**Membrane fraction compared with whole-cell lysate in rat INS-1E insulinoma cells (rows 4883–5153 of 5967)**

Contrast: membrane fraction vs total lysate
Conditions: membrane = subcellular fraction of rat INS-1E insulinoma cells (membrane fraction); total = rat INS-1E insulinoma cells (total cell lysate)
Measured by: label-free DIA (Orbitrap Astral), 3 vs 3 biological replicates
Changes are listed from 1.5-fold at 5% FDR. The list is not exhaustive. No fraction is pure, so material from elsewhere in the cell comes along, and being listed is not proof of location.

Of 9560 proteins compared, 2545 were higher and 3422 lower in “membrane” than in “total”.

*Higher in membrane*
Volume-regulated anion channel subunit LRRC8C (Lrrc8c) [Q498T9] [1.6-fold, q=0.001]
Proton-activated chloride channel (Pacc1) [Q66H28] [1.6-fold, q=0.002]
CMP-N-acetylneuraminate-beta-1,4-galactoside alpha-2,3-sialyltransferase (St3gal3) [Q02734] [1.6-fold, q=0.008]
Oxysterol-binding protein (Osbpl5) [A0A8I5ZYG1] [1.6-fold, q=0.002]
Coiled-coil domain containing 120 (Ccdc120) [A0ABK0L0U5] [1.6-fold, q=0.02]
Beta-arrestin-2 (Arrb2) [P29067] [1.6-fold, q=0.01]
NADH-cytochrome b5 reductase 1 (Cyb5r1) [Q5EB81] [1.6-fold, q=0.0003]
Protein THEM6 (Them6) [Q5XIE1] [1.6-fold, q=0.0003]
2-oxoadipate dehydrogenase complex component E1 (Dhtkd1) [Q4KLP0] [1.6-fold, q=0.0008]
Cyclin E2 (Ccne2) [D3ZQ41] [1.6-fold, q=0.003]
Potassium channel subfamily K member 1 (Kcnk1) [Q9Z2T2] [1.6-fold, q=0.03]
18S rRNA (guanine-N(7))-methyltransferase (Bud23) [B1H275] [1.6-fold, q=0.003]
Golgi-associated plant pathogenesis-related protein 1 (Glipr2) [A0A8I5ZJ62] [1.6-fold, q=0.0005]
alpha-1,2-Mannosidase (Man1c1) [A0A8I5ZVG8] [1.6-fold, q=0.009]
PHD finger protein 21B (Phf21b) [A0ABK0LLJ6] [1.6-fold, q=0.006]
Protein phosphatase, Mg2+/Mn2+ dependent, 1L (Ppm1l) [A0ABK0M317] [1.6-fold, q=0.0005]
Spen family transcriptional repressor (Spen) [A0ABK0LDP2] [1.6-fold, q=0.0008]
BCL6 co-repressor-like 1 (Bcorl1) [A0ABK0L433] [1.6-fold, q=0.004]
Acyl-CoA synthetase family member 3 (Acsf3) [D3ZUX7] [1.6-fold, q=0.003]
RIKEN cDNA 2510039O18 gene like (2510039O18Rikl) [A0A8I5ZM35] [1.6-fold, q=0.0009]
Nonsense-mediated mRNA decay factor SMG8 (Smg8) [D3ZQ80] [1.6-fold, q=0.002]
non-specific serine/threonine protein kinase (Taok2) [A0A0G2K1M0] [1.6-fold, q=0.0002]
Growth arrest-specific protein 6 (Gas6) [Q63772] [1.6-fold, q=0.005]
Multidrug resistance-associated protein 1 (Abcc1) [Q8CG09] [1.6-fold, q=0.0002]
Presenilin-2 (Psen2) [O88777] [1.6-fold, q=0.008]
Syntaxin-binding protein 1 (Stxbp1) [P61765] [1.6-fold, q=0.001]
SH2 domain containing 3C (Sh2d3c) [A0A8I5ZME7] [1.6-fold, q=0.006]
Transforming, acidic coiled-coil containing protein 1 (Tacc1) [A0A0G2K9K2] [1.6-fold, q=0.0005]
Kinesin family member 4A (Kif4a) [E9PSJ3] [1.6-fold, q=0.0005]
Jade family PHD finger 3 (Jade3) [A0A8I5ZTH1] [1.6-fold, q=0.005]
Transcriptional adapter 2-alpha (Tada2a) [Q6AYE3] [1.6-fold, q=0.0004]
Protein Jumonji (Jarid2) [M0RBV7] [1.6-fold, q=0.0007]
Leucine rich repeat and Ig domain containing 1 (Lingo1) [A0A8I5ZPI2] [1.6-fold, q=0.005]
INO80 complex subunit B (Ino80b) [F7FBV1] [1.6-fold, q=0.002]
Phospholipid-transporting ATPase (Atp11a) [D4A7K5] [1.6-fold, q=0.0005]
NADH:ubiquinone oxidoreductase complex assembly factor 2 (Ndufaf2) [A0A0G2JZF6] [1.6-fold, q=0.003]
Adhesion G protein-coupled receptor G4 (Adgrg4) [A0ABK0LVV3] [1.6-fold, q=0.005]
La-related protein 7 (Larp7) [M0RC12] [1.6-fold, q=0.0002]
Transcription factor 20 (Tcf20) [A0A8I5YBI4] [1.6-fold, q=0.002]
Casein kinase I isoform gamma-3 (Csnk1g3) [Q62763] [1.6-fold, q=0.001]
LysM and putative peptidoglycan-binding domain-containing protein 3 (Lysmd3) [Q5M836] [1.6-fold, q=0.01]
Protein inhibitor of activated STAT, 1 (Pias1) [A0A8I6AIY4] [1.6-fold, q=0.001]
Mitochondrial calcium uniporter regulator 1 (Mcur1) [A0ABK0M9Y2] [1.6-fold, q=0.0009]
Phosphatidylinositol transfer protein, membrane-associated 2 (Pitpnm2) [A0A8I6AUE0] [1.6-fold, q=0.0001]
Pleiotropic regulator 1 (Plrg1) [Q9WUC8] [1.6-fold, q=0.001]
NAD-dependent protein deacetylase sirtuin-7 (Sirt7) [B2RZ55] [1.6-fold, q=0.003]
Zinc finger RNA-binding protein (Zfr) [A0A0G2K6C9] [1.6-fold, q=0.0009]
Eukaryotic translation initiation factor 2 subunit 1 (Eif2s1) [P68101] [1.6-fold, q=0.001]
Mitochondrial ribosomal protein L27 (Mrpl27) [D3ZTW8] [1.6-fold, q=0.002]
E3 ubiquitin protein ligase (Rnf20) [D3ZYQ9] [1.6-fold, q=0.001]
Guanine nucleotide-binding protein subunit alpha-13 (Gna13) [Q6Q7Y5] [1.6-fold, q=0.001]
Matrix metalloproteinase-24 (Mmp24) [Q99PW6] [1.6-fold, q=0.01]
procollagen-proline 4-dioxygenase (P4ha2) [A0A8I6ACJ4] [1.6-fold, q=0.0002]
CDGSH iron-sulfur domain-containing protein 1 (Cisd1) [B0K020] [1.6-fold, q=0.0005]
Mono-ADP ribosylhydrolase 1 (Macrod1) [A0A8I6AN55] [1.6-fold, q=0.001]
Exostosin-like glycosyltransferase 3 (Extl3) [A0A0G2K6F4] [1.6-fold, q=0.0002]
Glutamine and serine rich 1 (Qser1) [D3ZMD6] [1.6-fold, q=0.0007]
Structural maintenance of chromosomes protein 5 (Smc5) [A0A0G2K4T5] [1.6-fold, q=0.0004]
E3 SUMO-protein ligase PIAS4 (Pias4) [B5DFF9] [1.6-fold, q=0.009]
Probable proline--tRNA ligase, mitochondrial (Pars2) [Q5M7W7] [1.6-fold, q=0.002]
Synapse differentiation inducing 1-like (Syndig1l) [D4A4K5] [1.6-fold, q=0.02]
ADAM metallopeptidase with thrombospondin type 1 motif, 17 (Adamts17) [D4ABB3] [1.6-fold, q=0.0002]
Bifunctional heparan sulfate N-deacetylase/N-sulfotransferase 1 (Ndst1) [Q02353] [1.6-fold, q=0.0005]
Sterol regulatory element-binding protein 1 (Srebf1) [P56720] [1.6-fold, q=0.03]
WASH complex subunit 4 (Washc4) [D4A7I6] [1.6-fold, q=0.0002]
Ubiquitin carboxyl-terminal hydrolase 46 (Usp46) [F1M625] [1.5-fold, q=0.0009]
Glycine amidinotransferase (Gatm) [A0A140TA89] [1.5-fold, q=0.008]
Zinc finger protein 740 (Znf740) [A0A8I5ZWP1] [1.5-fold, q=0.001]
Gem (nuclear organelle) associated protein 8 (Gemin8) [A0ABK0LL53] [1.5-fold, q=0.003]
Zinc finger protein 830 (Znf830) [Q3MHS2] [1.5-fold, q=0.0002]
Growth/differentiation factor 15 (Gdf15) [G3V8K5] [1.5-fold, q=0.0008]
Forkhead box A2 (Foxa2) [A0ABK0L5M1] [1.5-fold, q=0.002]
Negative elongation factor E (Nelfe) [Q6MG75] [1.5-fold, q=0.001]
Proline/serine-rich coiled-coil protein 1 (Psrc1) [Q3KR66] [1.5-fold, q=0.01]
Synaptotagmin-9 (Syt9) [Q925C0] [1.5-fold, q=0.05]
Coiled-coil domain containing 137 (Ccdc137) [M0RAS3] [1.5-fold, q=0.002]
Caprin-1 (Caprin1) [Q5M9G3] [1.5-fold, q=0.0005]
Protein GOLM2 (Golm2) [A0A8I6AAC2] [1.5-fold, q=0.02]
GDH/6PGL endoplasmic bifunctional protein (H6pd) [D4A7D7] [1.5-fold, q=0.003]
Threonine aldolase 1 (Tha1) [A0A8I6GL69] [1.5-fold, q=0.003]
Putative phospholipase B-like 2 (Plbd2) [Q4QQW8] [1.5-fold, q=0.04]
RNA helicase (Dhx38) [D4A321] [1.5-fold, q=0.0006]
Semaphorin 4C (Sema4c) [A0A096MJS2] [1.5-fold, q=0.005]
3-oxoacyl-[acyl-carrier-protein] synthase, mitochondrial (Oxsm) [G3V6R7] [1.5-fold, q=0.001]
Vascular endothelial zinc finger 1 (Vezf1) [A0A8I5ZLS0] [1.5-fold, q=0.001]
Beta-1,4-N-acetylgalactosaminyltransferase (B4galnt3) [F1M021] [1.5-fold, q=0.03]
Cytokine receptor-like factor 1 (Crlf1) [D3ZIV9] [1.5-fold, q=0.001]
Tubulin polyglutamylase complex subunit 2 (Tpgs2) [Q6AXS8] [1.5-fold, q=0.01]
F-box and leucine-rich repeat protein 20 (Fbxl20) [A0ABK0LE47] [1.5-fold, q=0.0007]
Transcription initiation factor TFIID subunit 13 (Taf13) [A0ABK0LZ52] [1.5-fold, q=0.03]
Golgin subfamily A member 5 (Golga5) [G3V6Z7] [1.5-fold, q=0.001]
ADAM metallopeptidase domain 22 (Adam22) [A0A8I6AMW2] [1.5-fold, q=0.0006]
RING-type E3 ubiquitin transferase (Syvn1) [F7FG68] [1.5-fold, q=0.004]
Integrator complex subunit 6 like (Ints6l) [M0RC48] [1.5-fold, q=0.0005]
CLN6, transmembrane ER protein (Cln6) [D3ZZ46] [1.5-fold, q=0.01]
Ovo-like zinc finger 2 (Ovol2) [A0A8I6GIM7] [1.5-fold, q=0.001]
Succinate dehydrogenase cytochrome b560 subunit, mitochondrial (Sdhc) [Q641Z9] [1.5-fold, q=0.01]
hyaluronoglucosaminidase (Cemip2) [A0A0G2JZA7] [1.5-fold, q=0.0007]
Mitochondrial ribosomal protein L57 (Mrpl57) [A0ABK0LY63] [1.5-fold, q=0.003]
ATP-binding cassette sub-family C member 3 (Abcc3) [O88563] [1.5-fold, q=0.0003]
PRELI domain containing 3A (Prelid3a) [D3ZAN9] [1.5-fold, q=0.01]
Small G protein signaling modulator 3 (Sgsm3) [Q6P6R7] [1.5-fold, q=0.0002]
Enoyl-CoA delta isomerase 2 (Eci2) [Q5XIC0] [1.5-fold, q=0.002]
Complex I assembly factor ACAD9, mitochondrial (Acad9) [B1WC61] [1.5-fold, q=0.005]
Survival motor neuron protein (Smn1) [O35876] [1.5-fold, q=0.002]
Sodium channel protein (Scn3a) [A0A0G2K237] [1.5-fold, q=0.0003]
S-phase cyclin A-associated protein in the ER (Scaper) [A0ABK0M1U7] [1.5-fold, q=0.0007]
Carboxypeptidase E (Cpe) [P15087] [1.5-fold, q=0.007]
SPATS2-like protein (Spats2l) [Q5U2T3] [1.5-fold, q=0.0008]
Beta-catenin-like protein 1 (Ctnnbl1) [Q4V8K2] [1.5-fold, q=0.001]
RNA cytidine acetyltransferase (Nat10) [D4AEB4] [1.5-fold, q=0.0004]
E3 ubiquitin-protein ligase BRE1B (Rnf40) [Q8CJB9] [1.5-fold, q=0.002]
ADAM metallopeptidase domain 9 (Adam9) [E9PTA4] [1.5-fold, q=0.001]
Retinoid-inducible serine carboxypeptidase (Scpep1) [Q920A6] [1.5-fold, q=0.005]
Gastric inhibitory polypeptide receptor (Gipr) [P43219] [1.5-fold, q=0.001]
ADP-dependent glucokinase (Adpgk) [G3V784] [1.5-fold, q=0.001]
Acid ceramidase (Asah1) [Q6P7S1] [1.5-fold, q=0.004]
Nicastrin (Ncstn) [Q8CGU6] [1.5-fold, q=0.02]
Non-structural maintenance of chromosomes element 4 (Nsmce4a) [D3Z9K8] [1.5-fold, q=0.002]
DNA helicase MCM9 (Mcm9) [K3W4U8] [1.5-fold, q=0.003]
Peroxisomal membrane protein PEX13 (Pex13) [D4A2Y9] [1.5-fold, q=0.0007]
Cramped chromatin regulator homolog 1 (Cramp1) [D3ZNU3] [1.5-fold, q=0.009]
Serine hydrolase-like 2 (Serhl2) [A0ABK0L7J0] [1.5-fold, q=0.0004]
Transcription elongation factor A N-terminal and central domain-containing protein 2 (Tceanc2) [Q5XIC7] [1.5-fold, q=0.005]
TBC1 domain family member 5 (Tbc1d5) [A0A0G2K712] [1.5-fold, q=0.0006]
Methionine--tRNA ligase, mitochondrial (Mars2) [D4A9V7] [1.5-fold, q=0.002]
Eukaryotic translation initiation factor 3 subunit K (Eif3k) [A0A8I6AIB7] [1.5-fold, q=0.02]
BRD4 interacting chromatin remodeling complex associated protein (Bicra) [A0A8I6A4I1] [1.5-fold, q=0.002]
Mitochondrial dynamics protein MID49 (Mief2) [D3ZS35] [1.5-fold, q=0.01]
Selenoprotein N (Selenon) [F1LTZ2] [1.5-fold, q=0.002]
Inactive rhomboid protein (Rhbdf2) [F1LWZ3] [1.5-fold, q=0.0004]
Protrudin (Zfyve27) [Q6P7B7] [1.5-fold, q=0.001]
Monoacylglycerol lipase ABHD2 (Abhd2) [D4A7W1] [1.5-fold, q=0.001]
Ataxin 1 (Atxn1) [A0ABK0M4G7] [1.5-fold, q=0.0006]
Sodium/potassium/calcium exchanger 2 (Slc24a2) [O54701] [1.5-fold, q=0.01]
Round spermatid basic protein 1-like (Rsbn1l) [A0A8I6AD71] [1.5-fold, q=0.001]

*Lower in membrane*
Dual specificity protein phosphatase 10 (Dusp10) [D3ZBG7] [2.4-fold, q=0.002]
Filamin A (Flna) [A0A8I5ZV49] [2.4-fold, q=1e-05]
Transforming, acidic coiled-coil containing protein 2 (Tacc2) [A0A8I6AK68] [2.4-fold, q=0.0004]
DNA-directed RNA polymerase III subunit RPC3 (Polr3c) [Q5XIL3] [2.4-fold, q=4e-06]
DNA primase large subunit (Prim2) [O89044] [2.4-fold, q=2e-05]
Nischarin (Nisch) [A0A8I5ZTG9] [2.4-fold, q=5e-06]
Myotubularin related protein 14 (Mtmr14) [A0A8I5ZNW5] [2.4-fold, q=0.001]
Ecm29 proteasome adaptor and scaffold (Ecpas) [A0A8I5ZR65] [2.4-fold, q=3e-05]
Zinc finger protein 878 (Zfp878) [A0A0G2KB80] [2.4-fold, q=0.003]
Catenin alpha-2 (Ctnna2) [A0ABK0LEF9] [2.4-fold, q=0.0002]
Spindle and centriole-associated protein 1 (Spice1) [Q5RKG1] [2.4-fold, q=2e-05]
Transcription factor 25 (Tcf25) [A0A8I6AR72] [2.4-fold, q=1e-05]
DDB1- and CUL4-associated factor 8 (Dcaf8) [Q5U2M6] [2.4-fold, q=0.0002]
BAG cochaperone 4 (Bag4) [A0ABZ3NN99] [2.4-fold, q=0.02]
F-box protein 21 (Fbxo21) [F1M5Q6] [2.4-fold, q=1e-05]
Small RNA binding exonuclease protection factor La (Ssb) [F7FK94] [2.4-fold, q=1e-05]
HYLS1, centriolar and ciliogenesis associated (Hyls1) [A0ABK0L3R2] [2.4-fold, q=0.003]
dual-specificity kinase (Dyrk1b) [A0A0G2KAP6] [2.3-fold, q=6e-05]
Taurine upregulated gene 1 (LOC134481691) [A0A8I6B1W2] [2.3-fold, q=0.003]
Alpha-ketoglutarate-dependent dioxygenase FTO (Fto) [Q2A121] [2.3-fold, q=3e-05]
SUZ RNA-binding domain-containing (Szrd1) [Q5XIA2] [2.3-fold, q=0.003]
Synuclein, alpha interacting protein (Sncaip) [D3ZWQ5] [2.3-fold, q=0.0002]
Vacuolar fusion protein MON1 homolog (Mon1a) [B1WC06] [2.3-fold, q=0.002]
Cysteine and glycine-rich protein 2 (Csrp2) [Q62908] [2.3-fold, q=0.002]
1-phosphatidylinositol 4,5-bisphosphate phosphodiesterase beta-1 (Plcb1) [P10687] [2.3-fold, q=2e-05]
F-BAR and double SH3 domains protein 2 (Fchsd2) [A0A0G2K219] [2.3-fold, q=0.0003]
Armadillo-like helical domain containing 3 (Armh3) [A0A0G2K771] [2.3-fold, q=1e-05]
TRPM8 channel-associated factor 1 (Tcaf1) [D3Z8A4] [2.3-fold, q=3e-05]
Chromatin target of PRMT1-like 1 (Chtopl1) [M0RDD7] [2.3-fold, q=2e-05]
WD repeat-containing protein 26 (Wdr26) [A0A8L2Q1C0] [2.3-fold, q=9e-05]
Lysosomal trafficking regulator (Lyst) [A0A8I5Y701] [2.3-fold, q=6e-05]
Alpha-catulin (Ctnnal1) [D4A739] [2.3-fold, q=7e-05]
Centromere protein V (Cenpv) [D4A9A3] [2.3-fold, q=0.001]
Epithelial splicing regulatory protein 1 (Esrp1) [A0A8I6AFU1] [2.3-fold, q=1e-05]
Autophagy-related protein 101 (Atg101) [Q6AY69] [2.3-fold, q=8e-05]
Homeodomain-interacting protein kinase 3 (Hipk3) [O88850] [2.3-fold, q=0.0002]
Cytoplasmic dynein 1 heavy chain 1 (Dync1h1) [M0R9X8] [2.3-fold, q=1e-05]
Importin subunit alpha (Kpna2) [A0A8I5Y0C8] [2.3-fold, q=1e-05]
26S proteasome regulatory subunit 4 (Psmc1) [P62193] [2.3-fold, q=7e-05]
MCC regulator of WNT signaling pathway (Mcc) [A0ABK0LLJ8] [2.3-fold, q=0.0003]
Abelson helper integration site 1 (Ahi1) [A0A8I5ZQ93] [2.3-fold, q=7e-05]
TLE family member 4, transcriptional corepressor (Tle4) [A0A8I5ZSW0] [2.3-fold, q=3e-05]
Phosphodiesterase (Pde7a) [F1LM88] [2.3-fold, q=0.0006]
PTPRF interacting protein alpha 2 (Ppfia2) [A0A8I6AM56] [2.3-fold, q=7e-05]
FERRY endosomal RAB5 effector complex subunit 3 (Ferry3) [D4A770] [2.3-fold, q=0.001]
HBS1-like protein (Hbs1l) [Q6AXM7] [2.3-fold, q=8e-05]
Zinc finger TRAF-type-containing protein 1 (Zftraf1) [P0DW89] [2.3-fold, q=0.0006]
Tyrosine-protein kinase Fer (Fer) [P09760] [2.3-fold, q=0.0004]
Guanylate cyclase soluble subunit beta-1 (Gucy1b1) [P20595] [2.3-fold, q=0.008]
DDB1- and CUL4-associated factor 7 (Dcaf7) [A6HJZ8] [2.3-fold, q=5e-05]
Protein phosphatase 1 regulatory subunit (Ppp1r12c) [A0A0G2K4R1] [2.3-fold, q=0.0005]
Calcium/calmodulin dependent serine protein kinase (Cask) [A0A8I6APQ1] [2.3-fold, q=0.0007]
LRAT domain containing 2 (Lratd2) [D3ZV96] [2.3-fold, q=0.0002]
KICSTOR complex protein kaptin (Kptn) [A0ABK0LQC8] [2.3-fold, q=2e-05]
Rho GTPase-activating protein 12 (Arhgap12) [D3ZDI5] [2.3-fold, q=8e-05]
V-type proton ATPase subunit G (Atp6v1g1) [A0A8I6B3N3] [2.3-fold, q=0.001]
dual-specificity kinase (Clk1) [D4ADG3] [2.3-fold, q=0.001]
NF-kappa-B-activating protein (Nkap) [Q4V7C9] [2.3-fold, q=0.0004]
Eukaryotic translation initiation factor 1B (Eif1b) [A0A8I5ZL75] [2.3-fold, q=0.0003]
Paralemmin A kinase anchor protein (Pakap) [A0A8I5Y1X4] [2.3-fold, q=0.0001]
Par-6 family cell polarity regulator gamma (Pard6g) [A0ABK0M1M4] [2.3-fold, q=0.006]
Zinc finger protein 704 (Zfp704) [A0A0G2K951] [2.3-fold, q=0.0002]
DNA polymerase (Pola1) [A0A096MK13] [2.3-fold, q=8e-06]
Ribosome biogenesis protein NOP53 (Nop53) [A0A8I6AQV7] [2.3-fold, q=0.0004]
Methyl-CpG binding domain protein 1 (Cfap53) [F1M6S6] [2.3-fold, q=8e-05]
Microtubule-associated serine/threonine-protein kinase 1 (Mast1) [Q810W7] [2.3-fold, q=6e-05]
Protein argonaute-4 (Ago4) [F1LUQ5] [2.3-fold, q=0.01]
Dynein axonemal assembly factor 10 (Dnaaf10) [A0ABK0LJT3] [2.3-fold, q=4e-05]
KH homology domain-containing protein 4 (Khdc4) [F1LM38] [2.3-fold, q=0.0002]
Segment polarity protein dishevelled homolog DVL-1 (Dvl1) [Q9WVB9] [2.3-fold, q=0.002]
RAN binding protein 9 (Ranbp9) [A0A8I5Y176] [2.3-fold, q=2e-05]
Spectrin alpha chain, non-erythrocytic 1 (Sptan1) [A0A0G2JTH0] [2.3-fold, q=0.04]
Pleckstrin-2 (Plek2) [D4ACD5] [2.3-fold, q=0.003]
Core Histone H2A/H2B/H3 domain-containing protein (A0ABK0LRD2) [2.3-fold, q=0.0003]
Growth factor receptor-bound protein 7 (Grb7) [Q9QZC5] [2.3-fold, q=4e-05]
Protein phosphatase 1H (Ppm1h) [Q5M821] [2.3-fold, q=9e-06]
Sorting nexin 29 (Snx29) [A0ABK0LN68] [2.3-fold, q=3e-05]
Peptidyl-prolyl cis-trans isomerase FKBP5 (Fkbp5) [Q5U2T9] [2.3-fold, q=2e-05]
Kinesin-like protein KIF21B (Kif21b) [F1M5N7] [2.3-fold, q=0.0004]
Cleavage stimulation factor subunit 2, tau variant (Cstf2t) [A0A8I5ZW25] [2.3-fold, q=0.007]
Ankyrin repeat domain 40 (Ankrd40) [B2RYI5] [2.3-fold, q=0.0002]
Fasciculation and elongation protein zeta 2 (Fez2) [F7EYQ2] [2.3-fold, q=0.001]
Sodium channel and clathrin linker 1 (Sclt1) [Q8CJ99] [2.3-fold, q=0.01]
Fibrinogen silencer-binding protein (Fsbp) [D3ZXW3] [2.3-fold, q=0.02]
RNA helicase (Dhx15) [D3ZD97] [2.3-fold, q=1e-05]
NACHT, LRR and PYD domains-containing protein 1a allele 1 (Nlrp1a) [D9I2F9] [2.3-fold, q=0.0004]
RIKEN cDNA 2610008E11 gene like (2610008E11Rikl) [D3ZKP7] [2.3-fold, q=0.0004]
Homologous recombination OB-fold protein (Hrob) [Q6GX86] [2.3-fold, q=0.01]
Transgelin-3 (Tagln3) [P37805] [2.3-fold, q=0.001]
DNA 3'-5' helicase (Fbh1) [A0ABK0L5N1] [2.3-fold, q=1e-05]
Focal adhesion kinase 1 (Ptk2) [A0A8I6A8P2] [2.3-fold, q=0.0001]
Zinc finger C4H2-type containing (Zc4h2) [A0A0G2K2W7] [2.3-fold, q=0.006]
Kinetochore protein Nuf2 (Nuf2) [Q6AYL9] [2.3-fold, q=0.0006]
Membrane associated guanylate kinase, WW and PDZ domain containing 2 (Magi2) [A0A8I6AQ06] [2.2-fold, q=0.0002]
Prolyl endopeptidase (Prepl) [A0A0G2JX67] [2.2-fold, q=5e-05]
Phosphatidylinositol-4-phosphate 3-kinase, catalytic subunit type 2 beta (Pik3c2b) [A0A0G2K1Q0] [2.2-fold, q=0.03]
Cysteine-rich DPF motif domain-containing protein 1 (Cdpf1) [D4AB90] [2.2-fold, q=0.005]
Protein broad-minded (Tbc1d32) [D4A050] [2.2-fold, q=0.001]
Sorting nexin-3 (Snx3) [Q5U211] [2.2-fold, q=0.0002]
Acid sphingomyelinase-like phosphodiesterase (Smpdl3b) [Q4V7D9] [2.2-fold, q=0.02]
SLIT-ROBO Rho GTPase-activating protein 1 (Srgap1) [F1M287] [2.2-fold, q=0.0002]
Maleylacetoacetate isomerase (Gstz1) [P57113] [2.2-fold, q=5e-05]
ETS proto-oncogene 2, transcription factor (Ets2) [A0A8I5ZS11] [2.2-fold, q=0.008]
RNA polymerase II subunit B1 CTD phosphatase Rpap2 (Rpap2) [Q5I0E6] [2.2-fold, q=0.0006]
Glycerol kinase (Gk) [Q63060] [2.2-fold, q=0.005]
Zinc finger protein 711 (Zfp711) [D3ZHB2] [2.2-fold, q=0.02]
Ligand of Numb protein X 2 (Lnx2) [D3ZRH6] [2.2-fold, q=0.0006]
RNA polymerase III subunit G (Polr3g) [D4A1K1] [2.2-fold, q=0.004]
26S proteasome regulatory subunit 6B (Psmc4) [Q63570] [2.2-fold, q=8e-05]
NSL1 component of MIS12 kinetochore complex (Nsl1) [A0A8I5ZLI9] [2.2-fold, q=0.002]
Nucleus accumbens-associated protein 2 (Nacc2) [Q562B4] [2.2-fold, q=3e-05]
WD repeat domain 53 (Wdr53) [D4ADI9] [2.2-fold, q=0.0002]
Eukaryotic translation initiation factor 4C (Eif1a) [A0A0G2JVA7] [2.2-fold, q=1e-05]
CAP-GLY domain containing linker protein 1 (Clip1) [A0A8I5ZNR1] [2.2-fold, q=4e-05]
SHC adaptor protein 3 (Shc3) [G3V7V0] [2.2-fold, q=0.005]
F-actin-capping protein subunit alpha-2 (Capza2) [Q3T1K5] [2.2-fold, q=2e-05]
BCLAF1 and THRAP3 family member 3 (Bclaf3) [B2GUW9] [2.2-fold, q=0.0001]
IQ motif containing E (Iqce) [A0ABK0M2F5] [2.2-fold, q=5e-05]
Proline and serine rich 3 (Proser3) [F7ELW7] [2.2-fold, q=0.04]
dual-specificity kinase (Clk3) [A0A8L2QUB6] [2.2-fold, q=0.0001]
Vacuolar protein sorting-associated protein 52 homolog (Vps52) [O55166] [2.2-fold, q=6e-05]
SKA complex subunit 2 (Ska2) [Q5I0J4] [2.2-fold, q=0.003]
DENN domain containing 5B (Dennd5b) [A0A8I6A6X2] [2.2-fold, q=0.0002]
Poly [ADP-ribose] polymerase (Tnks) [A0ABK0LGN7] [2.2-fold, q=0.0002]
Protein CUSTOS (C12h12orf43) [A0A8I6B0G7] [2.2-fold, q=4e-05]
Serine/threonine-protein phosphatase (Ppp4c) [G3V8M5] [2.2-fold, q=0.0003]
Dynein light chain 2, cytoplasmic (Dynll2) [Q78P75] [2.2-fold, q=0.0004]
Transmembrane and coiled-coil domains 6 (Tmco6) [G3V979] [2.2-fold, q=0.0003]
Ras-related protein Rab-6B (Rab6b) [A0A0G2JT78] [2.2-fold, q=0.0006]
Integrin alpha FG-GAP repeat containing 2 (Itfg2) [A0ABK0LWZ2] [2.2-fold, q=0.005]
Protein SET (Set) [Q63945] [2.2-fold, q=3e-05]
Poly(rC) binding protein 4 (Pcbp4) [A0A8I5ZYH1] [2.2-fold, q=0.0003]
UBX domain-containing protein 7 (Ubxn7) [A0A0G2K3V1] [2.2-fold, q=0.002]
Activity-dependent neuroprotector homeobox protein (Adnp) [Q9JKL8] [2.2-fold, q=8e-06]
Geminin, DNA replication inhibitor (Gmnn) [D3ZWJ0] [2.2-fold, q=0.05]